Sus scrofa SLC25A46 Solute carrier family 25, member 46

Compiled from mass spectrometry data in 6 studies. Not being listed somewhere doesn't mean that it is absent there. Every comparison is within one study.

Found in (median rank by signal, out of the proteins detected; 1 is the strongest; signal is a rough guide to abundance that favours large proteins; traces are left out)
  anterior pituitary cells: rank 1900 of 6400 (1 study)
  right ventricle: rank 2000 of 5000 (1 study)
  right atrium: rank 2200 of 5200 (1 study)
  left atrium: rank 2200 of 5200 (1 study)
  left ventricle: rank 2200 of 5000 (1 study)
  longissimus dorsi muscle: rank 2300 of 5100 (1 study)
  caudate nucleus: rank 2600 of 5100 (1 study)
  pituitary gland: rank 3000 of 6400 (1 study)
  cerebral cortex: rank 3000 of 4600 (1 study)
  pancreatic ductal organoids: rank 5300 of 8300 (1 study)